Title: pip4k2aa, Phosphatidylinositol-5-phosphate 4-kinase, type II, alpha a, Danio rerio

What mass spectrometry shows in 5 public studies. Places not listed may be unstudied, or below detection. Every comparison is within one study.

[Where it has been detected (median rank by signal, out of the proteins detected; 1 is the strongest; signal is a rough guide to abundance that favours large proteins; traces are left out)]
* sperm	rank 340 of 4700 (1 study)
* eye	rank 960 of 2700 (1 study)
* atrium	rank 2100 of 5300 (1 study)
* ventricle	rank 2100 of 5000 (1 study)
* larval trunk	rank 3700 of 5700 (1 study)
* PAC2 cells	rank 4300 of 6400 (1 study)